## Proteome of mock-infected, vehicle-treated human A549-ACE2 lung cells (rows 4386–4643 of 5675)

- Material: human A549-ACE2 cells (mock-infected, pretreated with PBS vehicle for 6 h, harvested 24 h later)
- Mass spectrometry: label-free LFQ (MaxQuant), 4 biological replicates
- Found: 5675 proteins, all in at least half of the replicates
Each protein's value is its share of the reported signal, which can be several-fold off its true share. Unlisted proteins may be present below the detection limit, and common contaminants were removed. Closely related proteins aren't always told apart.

| gene | protein | share (ppm) | detected in |
| --- | --- | --- | --- |
| ATP6V0A2 | V-type proton ATPase 116 kDa subunit a 2 | 18 | 4/4 |
| TRIM21 | E3 ubiquitin-protein ligase TRIM21 | 18 | 4/4 |
| PRAG1 | Inactive tyrosine-protein kinase PRAG1 | 18 | 4/4 |
| FAM8A1 | Protein FAM8A1 | 18 | 4/4 |
| CHURC1 | Protein Churchill | 18 | 3/4 |
| KTI12 | Protein KTI12 homolog | 18 | 4/4 |
| CYBC1 | Cytochrome b-245 chaperone 1 | 18 | 4/4 |
| COMMD6 | COMM domain-containing protein 6 | 18 | 4/4 |
| DAPK1 | Death-associated protein kinase 1 | 18 | 4/4 |
| MAN1A2 | Mannosyl-oligosaccharide 1,2-alpha-mannosidase IB | 18 | 4/4 |
| FOXRED1 | FAD-dependent oxidoreductase domain-containing protein 1 | 18 | 4/4 |
| RBM19 | Probable RNA-binding protein 19 | 18 | 4/4 |
| ERRFI1 | ERBB receptor feedback inhibitor 1 | 18 | 4/4 |
| AARS2 | Alanine--tRNA ligase, mitochondrial | 18 | 4/4 |
| PRPF39 | Pre-mRNA-processing factor 39 | 18 | 4/4 |
| ZNF609 | Zinc finger protein 609 | 18 | 4/4 |
| KIAA2013 | Uncharacterized protein KIAA2013 | 18 | 4/4 |
| SMIM13 | Small integral membrane protein 13 | 18 | 3/4 |
| IMPA2 | Inositol monophosphatase 2 | 18 | 3/4 |
| QTRT1 | Queuine tRNA-ribosyltransferase catalytic subunit 1 | 18 | 4/4 |
| TTC5 | Tetratricopeptide repeat protein 5 | 18 | 4/4 |
| SCAF11 | Protein SCAF11 | 18 | 4/4 |
| TRMT11 | tRNA (guanine(10)-N(2))-methyltransferase TRMT11 | 18 | 4/4 |
| DGUOK | Deoxyguanosine kinase, mitochondrial | 18 | 4/4 |
| VPS26B | Vacuolar protein sorting-associated protein 26B | 18 | 4/4 |
| TDP2 | Tyrosyl-DNA phosphodiesterase 2 | 18 | 4/4 |
| SAP30 | Histone deacetylase complex subunit SAP30 | 18 | 4/4 |
| GDE1 | Glycerophosphodiester phosphodiesterase 1 | 18 | 4/4 |
| TANC1 | Protein TANC1 | 18 | 4/4 |
| RRM2B | Ribonucleoside-diphosphate reductase subunit M2 B | 18 | 4/4 |
| PROSER2 | Proline and serine-rich protein 2 | 18 | 4/4 |
| WFS1 | Wolframin | 18 | 4/4 |
| ITFG1 | T-cell immunomodulatory protein | 18 | 4/4 |
| ABHD16A | Phosphatidylserine lipase ABHD16A | 18 | 4/4 |
| KIF14 | Kinesin-like protein KIF14 | 18 | 4/4 |
| DCTN5 | Dynactin subunit 5 | 18 | 3/4 |
| SMARCAD1 | SWI/SNF-related matrix-associated actin-dependent regulator of chromatin subfamily A containing DEAD/H box 1 | 18 | 4/4 |
| CTU1 | Cytoplasmic tRNA 2-thiolation protein 1 | 18 | 4/4 |
| ELP5 | Elongator complex protein 5 | 18 | 4/4 |
| FAM118B | Protein FAM118B | 18 | 3/4 |
| MBD3 | Methyl-CpG-binding domain protein 3 | 18 | 3/4 |
| RHOT1 | Mitochondrial Rho GTPase 1 | 18 | 4/4 |
| RWDD1 | RWD domain-containing protein 1 | 18 | 4/4 |
| STX3 | Syntaxin-3 | 18 | 4/4 |
| CEP97 | Centrosomal protein of 97 kDa | 18 | 4/4 |
| ZNRF2 | E3 ubiquitin-protein ligase ZNRF2 | 18 | 3/4 |
| TMEM87B | Transmembrane protein 87B | 18 | 4/4 |
| SFSWAP | Splicing factor, suppressor of white-apricot homolog | 18 | 4/4 |
| PDCD4 | Programmed cell death protein 4 | 18 | 4/4 |
| ACSF3 | Malonate--CoA ligase ACSF3, mitochondrial | 18 | 4/4 |
| NSRP1 | Nuclear speckle splicing regulatory protein 1 | 18 | 4/4 |
| SLC19A3 | Thiamine transporter 2 | 18 | 4/4 |
| ATR | Serine/threonine-protein kinase ATR | 18 | 3/4 |
| MRPL18 | Large ribosomal subunit protein uL18m | 18 | 4/4 |
| NSMCE3 | Non-structural maintenance of chromosomes element 3 homolog | 18 | 4/4 |
| GPATCH8 | G patch domain-containing protein 8 | 18 | 4/4 |
| ARAP1 | Arf-GAP with Rho-GAP domain, ANK repeat and PH domain-containing protein 1 | 18 | 4/4 |
| ZC3H7A | Zinc finger CCCH domain-containing protein 7A | 18 | 4/4 |
| KIRREL1 | Kin of IRRE-like protein 1 | 18 | 4/4 |
| GLB1 | Beta-galactosidase | 18 | 4/4 |
| PPM1H | Protein phosphatase 1H | 18 | 4/4 |
| UBAC2 | Ubiquitin-associated domain-containing protein 2 | 18 | 4/4 |
| TRAPPC8 | Trafficking protein particle complex subunit 8 | 18 | 4/4 |
| ABI2 | Abl interactor 2 | 18 | 4/4 |
| ARHGEF2 | Rho guanine nucleotide exchange factor 2 | 18 | 4/4 |
| NCAPG2 | Condensin-2 complex subunit G2 | 18 | 4/4 |
| RDH14 | Retinol dehydrogenase 14 | 18 | 4/4 |
| ZNF668 | Zinc finger protein 668 | 18 | 4/4 |
| KCNAB2 | Voltage-gated potassium channel subunit beta-2 | 18 | 4/4 |
| RSF1 | Remodeling and spacing factor 1 | 18 | 4/4 |
| TAF4 | Transcription initiation factor TFIID subunit 4 | 18 | 4/4 |
| PDPK1/PDPK2P | 3-phosphoinositide-dependent protein kinase 1 | 18 | 4/4 |
| NMRAL1 | NmrA-like family domain-containing protein 1 | 18 | 4/4 |
| GARRE1 | Granule associated Rac and RHOG effector protein 1 | 17 | 2/4 |
| TATDN3 | Deoxyribonuclease TATDN3 | 17 | 4/4 |
| RBM6 | RNA-binding protein 6 | 17 | 4/4 |
| PEDS1 | Plasmanylethanolamine desaturase 1 | 17 | 4/4 |
| CXXC1 | CXXC-type zinc finger protein 1 | 17 | 4/4 |
| WTAP | Pre-mRNA-splicing regulator WTAP | 17 | 4/4 |
| DNAJC25 | DnaJ homolog subfamily C member 25 | 17 | 4/4 |
| SMC6 | Structural maintenance of chromosomes protein 6 | 17 | 4/4 |
| PHACTR4 | Phosphatase and actin regulator 4 | 17 | 4/4 |
| KLHDC4 | Kelch domain-containing protein 4 | 17 | 4/4 |
| MIB1 | E3 ubiquitin-protein ligase MIB1 | 17 | 4/4 |
| CEACAM6 | Cell adhesion molecule CEACAM6 | 17 | 4/4 |
| TP53BP2 | Apoptosis-stimulating of p53 protein 2 | 17 | 4/4 |
| FBXO30 | F-box only protein 30 | 17 | 4/4 |
| USP33 | Ubiquitin carboxyl-terminal hydrolase 33 | 17 | 4/4 |
| GALT | Galactose-1-phosphate uridylyltransferase | 17 | 4/4 |
| THSD4 | Thrombospondin type-1 domain-containing protein 4 | 17 | 4/4 |
| CBL | E3 ubiquitin-protein ligase CBL | 17 | 4/4 |
| STARD7 | StAR-related lipid transfer protein 7, mitochondrial | 17 | 4/4 |
| MUL1 | Mitochondrial ubiquitin ligase activator of NFKB 1 | 17 | 4/4 |
| PTPN6 | Tyrosine-protein phosphatase non-receptor type 6 | 17 | 4/4 |
| GATC | Glutamyl-tRNA(Gln) amidotransferase subunit C, mitochondrial | 17 | 3/4 |
| TGFBR1 | TGF-beta receptor type-1 | 17 | 4/4 |
| C18orf32 | UPF0729 protein C18orf32 | 17 | 3/4 |
| SLC38A9 | Neutral amino acid transporter 9 | 17 | 4/4 |
| ARL2BP | ADP-ribosylation factor-like protein 2-binding protein | 17 | 2/4 |
| FRG1 | Protein FRG1 | 17 | 4/4 |
| TRIM33 | E3 ubiquitin-protein ligase TRIM33 | 17 | 4/4 |
| CHTF18 | Chromosome transmission fidelity protein 18 homolog | 17 | 4/4 |
| LRRC8A | Volume-regulated anion channel subunit LRRC8A | 17 | 4/4 |
| TCP11L1 | T-complex protein 11-like protein 1 | 17 | 4/4 |
| PEX5 | Peroxisomal targeting signal 1 receptor | 17 | 4/4 |
| SMN1 | Survival motor neuron protein | 17 | 4/4 |
| GCNT3 | Beta-1,3-galactosyl-O-glycosyl-glycoprotein beta-1,6-N-acetylglucosaminyltransferase 3 | 17 | 4/4 |
| RPAP1 | RNA polymerase II-associated protein 1 | 17 | 4/4 |
| TRIAP1 | TP53-regulated inhibitor of apoptosis 1 | 17 | 4/4 |
| SLBP | Histone RNA hairpin-binding protein | 17 | 4/4 |
| CBR4 | 3-oxoacyl-[acyl-carrier-protein] reductase | 17 | 4/4 |
| IRS1 | Insulin receptor substrate 1 | 17 | 4/4 |
| PAXIP1 | PAX-interacting protein 1 | 17 | 4/4 |
| ATP2C1 | Calcium-transporting ATPase type 2C member 1 | 17 | 4/4 |
| PKD1 | Polycystin-1 | 17 | 2/4 |
| BLOC1S4 | Biogenesis of lysosome-related organelles complex 1 subunit 4 | 17 | 3/4 |
| ACP2 | Lysosomal acid phosphatase | 17 | 4/4 |
| TFB1M | Dimethyladenosine transferase 1, mitochondrial | 17 | 4/4 |
| PRKACB | cAMP-dependent protein kinase catalytic subunit beta | 17 | 3/4 |
| ZNF280C | Zinc finger protein 280C | 17 | 4/4 |
| WRNIP1 | ATPase WRNIP1 | 17 | 4/4 |
| PIAS1 | E3 SUMO-protein ligase PIAS1 | 17 | 3/4 |
| DYNLT1 | Dynein light chain Tctex-type 1 | 17 | 4/4 |
| CNNM4 | Metal transporter CNNM4 | 17 | 4/4 |
| HEATR3 | HEAT repeat-containing protein 3 | 17 | 4/4 |
| POP4 | Ribonuclease P protein subunit p29 | 17 | 4/4 |
| MRPS15 | Small ribosomal subunit protein uS15m | 17 | 3/4 |
| POU2F1/POU2F2 | POU domain, class 2, transcription factor 1 | 17 | 4/4 |
| WAPL | Wings apart-like protein homolog | 17 | 4/4 |
| NT5DC2 | 5'-nucleotidase domain-containing protein 2 | 17 | 4/4 |
| C2CD5 | C2 domain-containing protein 5 | 17 | 4/4 |
| FAM177A1 | Protein FAM177A1 | 17 | 3/4 |
| FKBP11 | Peptidyl-prolyl cis-trans isomerase FKBP11 | 17 | 2/4 |
| HGFAC | Hepatocyte growth factor activator serine protease | 17 | 3/4 |
| TMEM87A | Transmembrane protein 87A | 17 | 4/4 |
| RASSF2 | Ras association domain-containing protein 2 | 17 | 4/4 |
| DGAT1 | Diacylglycerol O-acyltransferase 1 | 17 | 3/4 |
| RPS19BP1 | Active regulator of SIRT1 | 17 | 4/4 |
| TRAPPC1 | Trafficking protein particle complex subunit 1 | 17 | 3/4 |
| ASDURF | ASNSD1 upstream open reading frame protein | 17 | 4/4 |
| CHD8 | Chromodomain-helicase-DNA-binding protein 8 | 17 | 4/4 |
| LZTFL1 | Leucine zipper transcription factor-like protein 1 | 17 | 4/4 |
| HABP4 | Intracellular hyaluronan-binding protein 4 | 17 | 4/4 |
| MARK3 | MAP/microtubule affinity-regulating kinase 3 | 17 | 4/4 |
| CNOT10 | CCR4-NOT transcription complex subunit 10 | 17 | 4/4 |
| RPAIN | RPA-interacting protein | 17 | 4/4 |
| DGCR8 | Microprocessor complex subunit DGCR8 | 17 | 4/4 |
| TLE3 | Transducin-like enhancer protein 3 | 17 | 4/4 |
| CNTNAP3/CNTNAP3B | Contactin-associated protein-like 3 | 17 | 4/4 |
| VLDLR | Very low-density lipoprotein receptor | 17 | 4/4 |
| NCKIPSD | NCK-interacting protein with SH3 domain | 17 | 3/4 |
| CEP131 | Centrosomal protein of 131 kDa | 17 | 4/4 |
| LMF2 | Lipase maturation factor 2 | 17 | 4/4 |
| RAD18 | E3 ubiquitin-protein ligase RAD18 | 17 | 4/4 |
| GALNT4 | Polypeptide N-acetylgalactosaminyltransferase 4 | 17 | 4/4 |
| FAM83D | Protein FAM83D | 17 | 4/4 |
| NACC1 | Nucleus accumbens-associated protein 1 | 17 | 4/4 |
| MIF4GD | MIF4G domain-containing protein | 17 | 4/4 |
| CEP43 | Centrosomal protein 43 | 17 | 4/4 |
| RELL1 | RELT-like protein 1 | 17 | 4/4 |
| MYO19 | Unconventional myosin-XIX | 17 | 4/4 |
| UTP23 | rRNA-processing protein UTP23 homolog | 17 | 4/4 |
| LRP8 | Low-density lipoprotein receptor-related protein 8 | 16 | 4/4 |
| TAB1 | TGF-beta-activated kinase 1 and MAP3K7-binding protein 1 | 16 | 4/4 |
| DAPK3 | Death-associated protein kinase 3 | 16 | 4/4 |
| OSBPL11 | Oxysterol-binding protein-related protein 11 | 16 | 4/4 |
| PPOX | Protoporphyrinogen oxidase | 16 | 4/4 |
| KIF1C | Kinesin-like protein KIF1C | 16 | 4/4 |
| PPP2R5A | Serine/threonine-protein phosphatase 2A 56 kDa regulatory subunit alpha isoform | 16 | 4/4 |
| PLCG1 | 1-phosphatidylinositol 4,5-bisphosphate phosphodiesterase gamma-1 | 16 | 4/4 |
| SIRT1 | NAD-dependent protein deacetylase sirtuin-1 | 16 | 4/4 |
| CFAP298 | Cilia- and flagella-associated protein 298 | 16 | 3/4 |
| NOL8 | Nucleolar protein 8 | 16 | 4/4 |
| EEF1AKMT4/EEF1AKMT4-ECE2 | EEF1A lysine methyltransferase 4 | 16 | 3/4 |
| AKT1 | RAC-alpha serine/threonine-protein kinase | 16 | 4/4 |
| MAP2K7 | Dual specificity mitogen-activated protein kinase kinase 7 | 16 | 4/4 |
| TRIM5 | Tripartite motif-containing protein 5 | 16 | 4/4 |
| CASP2 | Caspase-2 | 16 | 4/4 |
| GIGYF1 | GRB10-interacting GYF protein 1 | 16 | 3/4 |
| HACL1 | 2-hydroxyacyl-CoA lyase 1 | 16 | 3/4 |
| CENPF | Centromere protein F | 16 | 4/4 |
| ALG9 | Alpha-1,2-mannosyltransferase ALG9 | 16 | 4/4 |
| ELOA | Elongin-A | 16 | 4/4 |
| CWC22 | Pre-mRNA-splicing factor CWC22 homolog | 16 | 4/4 |
| PCDH9 | Protocadherin-9 | 16 | 4/4 |
| TRMT61B | tRNA (adenine(58)-N(1))-methyltransferase, mitochondrial | 16 | 4/4 |
| EP400 | E1A-binding protein p400 | 16 | 4/4 |
| CKMT1A | Creatine kinase U-type, mitochondrial | 16 | 4/4 |
| PTPRM | Receptor-type tyrosine-protein phosphatase mu | 16 | 4/4 |
| QPCTL | Glutaminyl-peptide cyclotransferase-like protein | 16 | 4/4 |
| WDR91 | WD repeat-containing protein 91 | 16 | 4/4 |
| AVEN | Cell death regulator Aven | 16 | 4/4 |
| AFG2A | ATPase family gene 2 protein homolog A | 16 | 4/4 |
| TRIM24 | Transcription intermediary factor 1-alpha | 16 | 4/4 |
| RAB24 | Ras-related protein Rab-24 | 16 | 4/4 |
| NEDD1 | Protein NEDD1 | 16 | 4/4 |
| NCBP3 | Nuclear cap-binding protein subunit 3 | 16 | 4/4 |
| TRABD | TraB domain-containing protein | 16 | 4/4 |
| STX18 | Syntaxin-18 | 16 | 4/4 |
| RB1CC1 | RB1-inducible coiled-coil protein 1 | 16 | 4/4 |
| SERINC3 | Serine incorporator 3 | 16 | 4/4 |
| FUT8 | Alpha-(1,6)-fucosyltransferase | 16 | 4/4 |
| TSEN2 | tRNA-splicing endonuclease subunit Sen2 | 16 | 4/4 |
| COG1 | Conserved oligomeric Golgi complex subunit 1 | 16 | 4/4 |
| RANBP9 | Ran-binding protein 9 | 16 | 4/4 |
| INTS6 | Integrator complex subunit 6 | 16 | 4/4 |
| FAM234A | Protein FAM234A | 16 | 4/4 |
| RDH13 | Retinol dehydrogenase 13 | 16 | 4/4 |
| TSC22D2 | TSC22 domain family protein 2 | 16 | 4/4 |
| WDR73 | Integrator complex assembly factor WDR73 | 16 | 4/4 |
| ARMCX3 | Armadillo repeat-containing X-linked protein 3 | 16 | 4/4 |
| MED28 | Mediator of RNA polymerase II transcription subunit 28 | 16 | 4/4 |
| VMA12 | Vacuolar ATPase assembly protein VMA12 | 16 | 4/4 |
| SNX4 | Sorting nexin-4 | 16 | 4/4 |
| DDX55 | ATP-dependent RNA helicase DDX55 | 16 | 4/4 |
| SLMAP | Sarcolemmal membrane-associated protein | 16 | 2/4 |
| TMEM161A | Transmembrane protein 161A | 16 | 3/4 |
| MUC5AC | Mucin-5AC | 16 | 3/4 |
| KRI1 | Protein KRI1 homolog | 16 | 4/4 |
| RNGTT | mRNA-capping enzyme | 16 | 4/4 |
| RPUSD3 | Mitochondrial mRNA pseudouridine synthase RPUSD3 | 16 | 4/4 |
| PCIF1 | mRNA (2'-O-methyladenosine-N(6)-)-methyltransferase | 16 | 3/4 |
| NXT2/NXT1 | NTF2-related export protein 2 | 16 | 4/4 |
| HMGCL | Hydroxymethylglutaryl-CoA lyase, mitochondrial | 16 | 4/4 |
| PALM2AKAP2 | PALM2-AKAP2 fusion protein | 16 | 4/4 |
| POMK | Protein O-mannose kinase | 16 | 4/4 |
| KIF1B | Kinesin-like protein KIF1B | 16 | 4/4 |
| METTL26 | Methyltransferase-like 26 | 16 | 4/4 |
| INTS2 | Integrator complex subunit 2 | 16 | 4/4 |
| CLASRP | CLK4-associating serine/arginine rich protein | 16 | 4/4 |
| AP1G2 | AP-1 complex subunit gamma-like 2 | 16 | 4/4 |
| ZZEF1 | Zinc finger ZZ-type and EF-hand domain-containing protein 1 | 16 | 4/4 |
| PTPN9 | Tyrosine-protein phosphatase non-receptor type 9 | 16 | 4/4 |
| PRR12 | Proline-rich protein 12 | 16 | 4/4 |
| XRN1 | 5'-3' exoribonuclease 1 | 16 | 4/4 |
| TMEM201 | Transmembrane protein 201 | 16 | 4/4 |
| TAOK3 | Serine/threonine-protein kinase TAO3 | 16 | 4/4 |
| DNMBP | Dynamin-binding protein | 16 | 3/4 |
| SURF1 | Surfeit locus protein 1 | 16 | 4/4 |
| SMC5 | Structural maintenance of chromosomes protein 5 | 16 | 4/4 |
| ARLN | Sarcoplasmic/endoplasmic reticulum calcium ATPase regulator ARLN | 16 | 2/4 |
| PHF3 | PHD finger protein 3 | 16 | 4/4 |
| BPGM | Bisphosphoglycerate mutase | 16 | 3/4 |
| SCRN3 | Secernin-3 | 16 | 4/4 |
| ZHX2 | Zinc fingers and homeoboxes protein 2 | 16 | 4/4 |
| SOS1 | Son of sevenless homolog 1 | 16 | 4/4 |
| STAT5B/STAT5A | Signal transducer and activator of transcription 5B | 16 | 4/4 |
| MLLT1 | Protein ENL | 16 | 3/4 |
| ELP3 | Elongator complex protein 3 | 16 | 4/4 |
| FZD2 | Frizzled-2 | 16 | 4/4 |
| CHD3 | Chromodomain-helicase-DNA-binding protein 3 | 16 | 4/4 |
| GOLGA7 | Golgin subfamily A member 7 | 16 | 4/4 |
| FRMD8 | FERM domain-containing protein 8 | 16 | 4/4 |
| PPIL2 | RING-type E3 ubiquitin-protein ligase PPIL2 | 16 | 4/4 |
| CDC40 | Pre-mRNA-processing factor 17 | 16 | 4/4 |
| WIPI2 | WD repeat domain phosphoinositide-interacting protein 2 | 16 | 4/4 |
| PPM1F | Protein phosphatase 1F | 16 | 4/4 |
| ZNFX1 | NFX1-type zinc finger-containing protein 1 | 16 | 4/4 |